## Bos taurus MARCKS-related protein (MARCKSL1) [Q0VBZ9]

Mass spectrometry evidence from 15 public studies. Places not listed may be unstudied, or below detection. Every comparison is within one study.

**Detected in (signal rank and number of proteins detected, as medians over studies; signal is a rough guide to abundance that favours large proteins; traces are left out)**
• myoblasts: rank 540 of 4800 (1 study)
• milk (Bos mutus with Bos taurus): rank 230 of 410 (1 study)
• testis: rank 790 of 4400 (1 study)
• endometrial epithelial cells: rank 500 of 1700 (1 study)
• cumulus cells: rank 670 of 2100 (1 study)
• blastocyst: rank 1100 of 2200 (2 studies, 880 to 1200)
• cerebral cortex: rank 820 of 1200 (1 study)
• milk somatic cells: rank 990 of 1500 (1 study)
• anterior pituitary: rank 1700 of 3800 (1 study)
• arcuate nucleus: rank 2000 of 4300 (1 study)

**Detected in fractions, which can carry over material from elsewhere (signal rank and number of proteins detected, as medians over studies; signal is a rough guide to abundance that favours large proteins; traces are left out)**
• rod outer segments, membranes: rank 710 of 2900 (1 study)
• heart, mitochondria: rank 1000 of 3500 (1 study)

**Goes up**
• blastocyst vs 8-12 cell stage — pools of 4 in vivo-developed embryos from Holstein donor cows — 6.7× (n=4)

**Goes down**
• heat inactivation after EV depletion vs no heat inactivation — small extracellular vesicles isolated by ultracentrifugation from foetal bovine serum — 2.8× (n=3)
• heat inactivation after EV depletion vs heat inactivation before EV depletion — small extracellular vesicles isolated by ultracentrifugation from foetal bovine serum — 3.7× (n=3)